khdrbs1b KH domain-containing, RNA-binding, signal transduction-associated 1b, Danio rerio [Q6NW62]

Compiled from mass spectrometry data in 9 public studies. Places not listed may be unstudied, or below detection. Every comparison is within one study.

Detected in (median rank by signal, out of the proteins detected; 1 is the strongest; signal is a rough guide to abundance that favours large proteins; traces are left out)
- larva [rank 190 of 1300 (1 study)]
- embryo [rank 310 of 1500 (1 study)]
- liver [rank 580 of 5200 (1 study)]
- endothelial cells [rank 370 of 2000 (1 study)]
- PAC2 cells [rank 800 of 6400 (1 study)]
- larval trunk [rank 1000 of 5700 (1 study)]
- atrium [rank 1100 of 5300 (1 study)]
- eye [rank 850 of 2700 (1 study)]
- ventricle [rank 1200 of 5000 (1 study)]
- sperm [rank 2000 of 4700 (1 study)]